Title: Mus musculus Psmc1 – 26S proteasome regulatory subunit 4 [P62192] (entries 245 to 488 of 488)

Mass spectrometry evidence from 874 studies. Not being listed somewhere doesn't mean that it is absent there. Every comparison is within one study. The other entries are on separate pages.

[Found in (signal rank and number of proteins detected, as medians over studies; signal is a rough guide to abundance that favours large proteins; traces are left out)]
* skin: no. 680 of 2600 (4 studies, 420 to 860)
* J774A.1 cells (Mus musculus with Mycobacterium smegmatis): no. 270 of 430 (1 study)
* corpus callosum: no. 950 of 5100 (2 studies, 790 to 1100)
* forepaw: no. 780 of 3500 (1 study)
* aortic arch: no. 580 of 1900 (2 studies, 430 to 740)
* 2-cell embryo: no. 580 of 1800 (2 studies, 510 to 650)
* Hoxb8-derived neutrophils: no. 850 of 3900 (1 study)
* aorta: no. 860 of 4000 (4 studies, 720 to 980)
* jejunum: no. 930 of 4500 (4 studies, 750 to 3700)
* retina: no. 850 of 3800 (14 studies, middle half 790 to 1000)
* cardiomyocytes: no. 590 of 1800 (3 studies, 580 to 690)
* thalamus: no. 990 of 5200 (2 studies, 950 to 1000)
* hippocampus: no. 900 of 4300 (42 studies, middle half 660 to 1100)
* bone marrow: no. 720 of 2600 (5 studies, 540 to 760)
* brown adipose tissue: no. 860 of 3800 (12 studies, middle half 850 to 910)
* blood myeloid cells: no. 1100 of 6000 (1 study)
* synovial fluid: no. 620 of 2000 (1 study)
* intestinal epithelial cells: no. 1200 of 7300 (1 study)
* alveolar macrophages: no. 890 of 4000 (1 study)
* brainstem: no. 990 of 5000 (2 studies, 610 to 1400)
* colon (Mus musculus with Citrobacter rodentium): no. 970 of 4700 (1 study)
* peritoneal macrophages: no. 1200 of 6800 (1 study)
* colon: no. 830 of 3300 (12 studies, middle half 750 to 960)
* peritoneal mast cells: no. 980 of 4700 (1 study)
* prostate: no. 800 of 3100 (2 studies, 740 to 850)
* heart infarct border zone: no. 780 of 2900 (1 study)
* spinal cord: no. 830 of 3300 (5 studies, 620 to 1300)
* Purkinje cells: no. 740 of 2600 (1 study)
* bone marrow-derived macrophages (Mus musculus with Mycobacterium avium): no. 670 of 2100 (1 study)
* reprogrammed hepatocytes: no. 900 of 3800 (1 study)
* 1-cell embryo: no. 650 of 2000 (2 studies, 600 to 700)
* striatum: no. 1000 of 5100 (9 studies, middle half 920 to 1100)
* subcutaneous white adipose tissue: no. 1100 of 6100 (3 studies, 890 to 1200)
* sciatic nerve: no. 1100 of 5500 (6 studies, 600 to 1600)
* monocytic MDSCs: no. 630 of 1900 (1 study)
* gonadal adipose tissue: no. 1200 of 6400 (1 study)
* LSK hematopoietic stem and progenitor cells: no. 580 of 1500 (1 study)
* glomerulus: no. 980 of 4200 (5 studies, 670 to 1600)
* cortical GFP-negative cells: no. 960 of 3900 (2 studies, 520 to 1400)
* triceps brachii muscle: no. 680 of 2000 (1 study)
* splenic red pulp macrophages: no. 1200 of 6400 (1 study)
* intestinal villus: no. 490 of 1000 (1 study)
* tibialis anterior muscle: no. 690 of 2000 (3 studies, 330 to 1100)
* distal colon: no. 1200 of 6000 (1 study)
* dentate gyrus granule cell layer: no. 960 of 3700 (1 study)
* pulmonary artery smooth muscle cells: no. 740 of 2200 (1 study)
* midbrain: no. 1100 of 5100 (1 study)
* spleen T cells: no. 920 of 3300 (1 study)
* aortic root: no. 790 of 2400 (1 study)
* proximal colon: no. 1200 of 5900 (1 study)
* hippocampal CA pyramidal cell layer: no. 980 of 3800 (1 study)
* bone marrow-derived dendritic cells: no. 860 of 2900 (2 studies, 690 to 1000)
* cortex: no. 1100 of 4200 (3 studies, 1000 to 1200)
* cecum: no. 1100 of 4200 (1 study)
* oocytes and preimplantation embryos: no. 880 of 2600 (1 study)
* ileum: no. 690 of 1600 (3 studies, 600 to 1200)
* medial prefrontal cortex: no. 860 of 2400 (1 study)
* small intestine epithelium: no. 1100 of 4200 (2 studies, 920 to 1400)
* olfactory bulb: no. 1100 of 3600 (3 studies, 920 to 2000)
* brain endothelial cells: no. 1200 of 4300 (5 studies, 720 to 2000)
* colon absorptive progenitor cells: no. 720 of 1600 (1 study)
* cerebellum: no. 1200 of 4500 (10 studies, middle half 970 to 1300)
* metaphase II oocytes: no. 720 of 1600 (1 study)
* kidney (Mus musculus with Mouse kidney parvovirus): no. 820 of 2100 (1 study)
* saliva: no. 940 of 2700 (1 study)
* intestinal crypts: no. 1100 of 3800 (2 studies, 420 to 1800)
* colonic mucus: no. 720 of 1500 (1 study)
* colon enterocytes: no. 720 of 1500 (1 study)
* colon crypt stem cells: no. 740 of 1600 (1 study)
* MIN6 cells: no. 1400 of 5600 (2 studies, 880 to 1900)
* flexor digitorum brevis muscle: no. 770 of 1700 (1 study)
* nucleus accumbens: no. 780 of 1700 (4 studies, 430 to 1100)
* splenic CD4+ T cells: no. 780 of 1700 (1 study)
* cochlea: no. 760 of 1500 (1 study)
* EpH4 cells: no. 850 of 1800 (1 study)
* hippocampal slice culture: no. 860 of 1800 (1 study)
* skeletal muscle fibers: no. 780 of 1500 (3 studies, 410 to 1000)
* lacrimal gland: no. 780 of 1500 (1 study)
* intestinal crypt (Paneth cell-enriched): no. 650 of 1000 (1 study)
* ileum (Mus musculus with Schistosoma mansoni): no. 680 of 1100 (1 study)
* cornea: no. 700 of 1100 (1 study)
* ML-1 cells: no. 1800 of 7000 (1 study)
* intestinal smooth muscle: no. 660 of 960 (1 study)
* blood plasma: no. 800 of 1400 (3 studies, 700 to 970)
* colon secretory progenitor cells: no. 720 of 1100 (1 study)
* kidney cortex: no. 890 of 1700 (2 studies, 830 to 950)
* dentate gyrus: no. 1300 of 3800 (2 studies, 1100 to 1500)
* circle of Willis: no. 1400 of 4000 (1 study)
* ear dermis: no. 970 of 2000 (1 study)
* liver-recruited macrophages: no. 1500 of 4600 (1 study)
* type II pneumocytes: no. 910 of 1600 (1 study)
* motor cortex: no. 1100 of 2100 (1 study)
* suprachiasmatic nucleus: no. 920 of 1500 (1 study)
* bone marrow-derived dendritic cells (Mus musculus with Murine coronavirus): no. 1200 of 2600 (1 study)
* cecal contents (microbial community with Mus musculus): no. 1000 of 1800 (1 study)
* superior mesenteric artery: no. 1200 of 2400 (1 study)
* ventral mesencephalon: no. 980 of 1500 (1 study)
* caudate putamen: no. 980 of 1500 (1 study)
* medial forebrain bundle: no. 1000 of 1500 (1 study)
* back skin dermis: no. 1300 of 1900 (1 study)
* cerebrospinal fluid: no. 1500 of 2800 (1 study)
* cecal submucosal edema: no. 1300 of 2100 (1 study)

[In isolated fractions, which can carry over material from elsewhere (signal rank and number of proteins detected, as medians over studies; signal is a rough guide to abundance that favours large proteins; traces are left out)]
* C2C12 cells, nucleus: no. 98 of 5800 (1 study)
* macrophages, ribosomes: no. 52 of 1400 (1 study)
* brain endothelial cells, extracellular vesicles: no. 150 of 4900 (1 study)
* gastrocnemius muscle, soluble fraction: no. 170 of 4300 (1 study)
* small intestinal epithelial cells, cytosol: no. 210 of 4900 (1 study)
* neocortex, 80S ribosomes: no. 170 of 2200 (1 study)
* heart left ventricle, soluble fraction: no. 240 of 3800 (1 study)
* mesothelial cells, cytosol: no. 270 of 4200 (1 study)
* C2C12 cells, cytoplasm: no. 350 of 6900 (1 study)
* primary myoblasts, cytoplasm: no. 270 of 3800 (1 study)
* bone marrow, cytoplasm: no. 380 of 7300 (1 study)
* liver, post-nuclear supernatant: no. 330 of 3800 (1 study)
* embryonic fibroblasts, cytoplasm: no. 240 of 2000 (1 study)
* MC3T3-E1 cells, matrix vesicles: no. 220 of 1600 (1 study)
* hepatic stellate cells, cytosol: no. 320 of 3100 (1 study)
* MH-S cells, extracellular vesicles: no. 380 of 4300 (1 study)
* cortical neurons, membranes: no. 260 of 1900 (1 study)
* J774 macrophages, light membranes: no. 330 of 3100 (1 study)
* retina, membranes: no. 390 of 4200 (1 study)
* embryonic stem cells, ribosome pellet: no. 170 of 730 (1 study)
* embryonic tissues, ribosomes: no. 150 of 570 (1 study)
* liver, extracellular vesicles: no. 240 of 1400 (1 study)
* embryonic stem cells, ribosome-associated proteins: no. 180 of 730 (1 study)
* hippocampus, cytosol: no. 590 of 7800 (1 study)
* cerebral cortex, cytosol: no. 620 of 8200 (1 study)
* skeletal muscle, soluble fraction: no. 390 of 3100 (1 study)
* lung, nuclear extract: no. 600 of 7400 (1 study)
* stem cells, chromatin: no. 460 of 4300 (1 study)
* skeletal muscle, cytosol: no. 270 of 1500 (1 study)
* TKE2 cells, extracellular vesicles: no. 240 of 1200 (1 study)
* embryonic fibroblasts, membranes: no. 440 of 3700 (1 study)
* bone marrow neutrophils, neutrophil extracellular traps: no. 490 of 4600 (1 study)
* embryonic stem cells, cytosol: no. 420 of 3300 (1 study)
* prostate dorsolateral lobe, extracellular matrix: no. 260 of 1200 (1 study)
* embryonic stem cells, nucleus: no. 480 of 4200 (1 study)
* astrocytes, culture medium: no. 440 of 3400 (1 study)
* liver, nuclear extract: no. 600 of 6500 (1 study)
* neocortex, polysomes: no. 340 of 2000 (1 study)
* brain, peptide fraction (molecular weight cut-off filtrate): no. 200 of 680 (1 study)
* brain microvessels, microvascular fragments: no. 750 of 9100 (1 study)
* cerebral cortex, synaptoneurosomes: no. 760 of 8600 (1 study)
* bone marrow neutrophils, neutrophil extracellular traps (Mus musculus with SFTS virus): no. 570 of 4200 (1 study)
* liver, cytoplasm: no. 720 of 6600 (1 study)
* MIN6 cells, extracellular vesicles: no. 290 of 1100 (1 study)
* pancreas, soluble fraction: no. 570 of 4000 (1 study)
* cortical neuron soma, soma: no. 720 of 5800 (1 study)
* small intestinal epithelial cells, membranes: no. 760 of 6400 (1 study)
* SCLC cells, extracellular vesicles: no. 470 of 2300 (1 study)
* kidney, nuclear extract: no. 840 of 7200 (1 study)
* MC38 cells, culture medium: no. 430 of 1800 (1 study)
* liver, membranes: no. 600 of 3500 (1 study)
* E0771 LM2 cells, plasma membrane: no. 600 of 3300 (1 study)
* cerebral cortex, synaptic fraction: no. 430 of 1700 (1 study)
* B16-F10 cells, extracellular vesicles: no. 390 of 1300 (1 study)
* cytotoxic T cells, extracellular vesicles: no. 430 of 1500 (1 study)
* skeletal muscle, insoluble fraction: no. 470 of 1800 (1 study)
* frontal cortex, synaptosomes: no. 610 of 3000 (1 study)
* induced regulatory T cells, cell surface: no. 540 of 2400 (1 study)
* embryonic fibroblasts, chromatin gradient fraction 2: no. 490 of 1900 (1 study)
* T-cell blasts, exosomes: no. 660 of 3500 (1 study)
* brain, synaptoneurosomes: no. 770 of 4300 (1 study)
* mesothelial cells, membranes: no. 930 of 6000 (1 study)
* cancer-associated fibroblasts, culture medium: no. 720 of 3400 (1 study)
* hippocampus, autophagic vesicles: no. 530 of 1800 (1 study)
* spinal cord, insoluble fraction: no. 760 of 3800 (1 study)
* iKras PDAC cells, OOPS organic phase: no. 640 of 2600 (1 study)
* retina photoreceptor segments, photoreceptor segments: no. 700 of 3000 (1 study)
* cortical neuron neurites, neurites: no. 850 of 4500 (1 study)
* early differentiated embryonic stem cells, chromatin: no. 830 of 4200 (1 study)
* heart, membranes: no. 910 of 4900 (1 study)
* cerebral cortex, synaptosomes: no. 1000 of 6400 (2 studies, 710 to 1400)
* epiblast stem cells, chromatin: no. 860 of 4000 (1 study)
* retina outer nuclear layer, outer nuclear layer: no. 780 of 3200 (1 study)
* embryonic stem cells, mitotic chromosomes: no. 780 of 3100 (1 study)
* brown adipose tissue, mitochondria: no. 920 of 4300 (1 study)
* liver, nucleus: no. 790 of 2800 (1 study)
* GT1-7 cells, mitochondria: no. 890 of 3400 (1 study)
* GT1-7 cells, light organelle pellet: no. 920 of 3500 (1 study)
* lung, extracellular vesicles: no. 960 of 3600 (1 study)
* embryonic stem cells, chromatin: no. 1200 of 5700 (2 studies, 830 to 1600)
* hepatic stellate cells, membranes: no. 1000 of 3900 (1 study)
* T-cell blasts, T-cell immunological synaptosomes: no. 980 of 3300 (1 study)
* bone marrow, membranes: no. 1600 of 8500 (1 study)
* hippocampus, synaptosomes: no. 1300 of 5000 (3 studies, 710 to 1600)
* gonadal white adipocytes, culture medium: no. 1500 of 6900 (1 study)
* striatum, synaptosomes: no. 1800 of 7800 (1 study)

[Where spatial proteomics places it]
* proteasome: kidney, liver, tibialis anterior muscle, E14TG2a cells
* cytosol: RAW264.7 cells

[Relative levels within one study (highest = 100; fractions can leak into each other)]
* blastocyst 100, morula 53, 8-cell embryo 37, 4-cell embryo 37, down to metaphase II oocytes 29
* liver 100, brain 76, kidney 57
* thymus 100, spleen 58, lung 40, kidney 12
* paw skin 100, dorsal root ganglion 68, dorsal spinal cord 49, sciatic nerve 26
* fractions of neural stem cells: cytosol 100, whole 53, nucleus 11
* fractions of 4T1 cells: small extracellular vesicles 100, large extracellular vesicles 59, blebbisomes 51, 2800 g pellet 39, down to motile vesicles 9

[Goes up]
* high-fat diet vs regular chow diet, 3 months — aorta of Ldlr-deficient mice — 1.8x (n=4)
* LPS + IL-4 stimulation vs naive — primary B cells from mouse lymph nodes, activated in culture — 1.7x (n=3)
* activated vs naive — primary B cells from mouse lymph nodes — 2.1x (n=3)
* LPS and IL-4 (24 h) vs naive — CD19+ B cells sorted from lymph nodes of adult C57BL/6 mice — 1.6x (n=3)
* anti-IgM (40 h) vs naive — B cells purified from lymph nodes of adult C57BL/6 mice — 1.7x (n=3)
* anti-IgM + anti-CD40 (40 h) vs naive — B cells purified from lymph nodes of adult C57BL/6 mice — 1.8x (n=3)
* anti-IgM + anti-CD40 + IL-4 (40 h) vs naive — B cells purified from lymph nodes of adult C57BL/6 mice — 1.9x (n=3)
* anti-IgM + IL-4 (40 h) vs naive — B cells purified from lymph nodes of adult C57BL/6 mice — 1.8x (n=3)
* 4 weeks high-fat diet then 4 weeks chow vs 8 weeks regular chow — epididymal visceral white adipose tissue of mice — 1.5x (n=5)
* medium from Atg7 knockout adipocytes vs medium from wild type adipocytes, both on high-fat diet — medium conditioned for 24 h by gonadal white adipose tissue adipocytes from high-fat-diet-fed mice — 1.8x (n=4)
* lean-mouse adipocyte EVs (SEC) vs vehicle — SILAC heavy-labelled mouse MIN6 insulinoma cells — 1.6x (n=4)
* lean-mouse adipocyte EVs (ultracentrifugation) vs vehicle — SILAC heavy-labelled mouse MIN6 insulinoma cells — 1.6x (n=4)

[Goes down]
* Compound 27 Elovl1 inhibitor (7 days) vs vehicle — membrane fraction of bone marrow cells from INR leukemic mice co-cultured with bone marrow endothelial cells — 1.6x (n=3)
* aged vs postnatal day 25 — brain of mice — 4.2x (n=3)
* 12 weeks high-fat diet vs chow diet, in wild type — brown adipose tissue of mice — 1.5x (n=4)
* day 21 vs day 7 of osteogenic differentiation — matrix vesicles isolated from extracellular matrix of MC3T3-E1 mouse osteoblast cultures — 2x (n=3)
* old vs young — back skin of mice — 1.4x (n=4)

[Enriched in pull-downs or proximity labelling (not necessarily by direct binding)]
* anti-EZH2 pull-down vs IgG control — immunoprecipitates from the cytoplasmic fraction of mouse B16 melanoma cells — 3.2x (n=3)
* FZD4-BioID pull-down vs GFP-BioID pull-down — streptavidin pull-downs of V5-FZD4-BioID from mouse bEnd.3 brain endothelial cells vs streptavidin pull-downs of GFP-BioID from mouse bEnd.3 brain endothelial cells — 11x (n=2)
* doxycycline-induced V2 complementation vs no doxycycline — BiCAP GFP-trap pull-downs of FAM134B1-Venus fragment complexes from C2C12 myotubes — 2.2x (n=4)
* FAM134B1/FAM134B2 complex pull-down vs uninduced control — BiCAP GFP-trap pull-downs of FAM134B1-Venus fragment complexes from C2C12 myotubes — 2.6x (n=4)
* CD2-OST pull-down vs untagged wild-type control, non-stimulated — Strep-Tactin pull-downs from primary CD4+ T cells of mice — 2.7x (n=3)
* light irradiation (50 mA) vs 0 mA — biotin-labeled proteins enriched from mouse cerebellum after in vivo photo-proximity labeling with GRID2 nanobody Nb381-DBF and labeling reagent 2 — quantified only in light 50 mA (n=2)
* Aldh1l1-TurboID astrocyte pull-down vs no-TurboID control pull-down — streptavidin pull-downs from cortex of adult mice — 2.6x (n=5)
* Camk2a-TurboID neuron pull-down vs no-TurboID control pull-down — streptavidin pull-downs from cortex of adult mice — 5x (n=3)
* AMPK-alpha pull-down vs normal IgG pull-down, after sciatic nerve axotomy — immunoprecipitates from lysed sciatic dorsal root ganglia of adult mice — 27x (n=2)
* FLAG-Eif4a2 PTC pull-down vs empty FLAG vector — anti-FLAG pull-downs from Eif4a2-knockout mouse embryonic stem cells — 11x (n=3)
* RACK2 pull-down vs beads without RACK2 — pull-downs with avidin beads from mouse liver lysate — 3x (n=2)
* wild-type Cplx4 peptide pull-down vs SNARE-binding-deficient mutant Cplx4 peptide pull-down — Cplx4 peptide affinity purifications from detergent extracts of adult mouse retina — 2.3x (n=6, technical repeats)
* R3 peptide pull-down vs A3 control peptide pull-down — pull-downs with biotinylated peptides from sciatic nerve axoplasm of mice — quantified only in R3 peptide (n=3)
* R4 peptide pull-down vs N4 control peptide pull-down — pull-downs with biotinylated peptides from sciatic nerve axoplasm of mice — quantified only in R4 peptide (n=3)

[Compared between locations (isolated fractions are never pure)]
* MoVes vs small EVs — extracellular vesicles from mouse 4T1 breast cancer cells — 10x lower (n=3)
* MoVes vs large EVs — extracellular vesicles from mouse 4T1 breast cancer cells — 7.8x lower (n=3)
* brain capillary fraction vs whole brain lysate — Mus musculus — 2.8x lower (n=4)
* nuclear extract vs cytosolic fraction — fractions of E14 mouse embryonic stem cells — 6.5x lower (n=2)
* kidney vs liver, ZT4 — Mus musculus nuclear extract — 1.5x lower (n=3)
* kidney vs liver, ZT10 — Mus musculus nuclear extract — 1.9x lower (n=3)
* abscess vs cortex, 4 days post infection — Mus musculus — 2.3x higher (n=3)
* liver vs brain — Mus musculus — 1.3x higher (n=2)
* liver vs brain — Mus musculus — 1.5x higher (n=2)
* lung vs kidney — Mus musculus — 3x higher (n=3)
* lung vs liver, ZT10 — Mus musculus nuclear extract — 1.7x lower (n=3)
* nucleus vs whole cell input — mouse neural stem cells — 4.9x lower (n=4)
* nucleus vs cytosol — mouse neural stem cells — 9.7x lower (n=4)
* TIS vs parental cell lysate — Mus musculus T-cell blasts — 2.1x lower (n=3)
* exosomes vs parental cell lysate — Mus musculus T-cell blasts — 2.9x lower (n=3)
* TIS vs parental cell lysate — Mus musculus T-cell blasts — 2.3x lower (n=3)

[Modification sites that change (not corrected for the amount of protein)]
* Y71 phosphotyrosine (P62192): Fgfr2 lacking exon 18 vs full-length Fgfr2 — mouse NMuMG mammary epithelial cells stably expressing the indicated construct — 2.6x higher (n=3)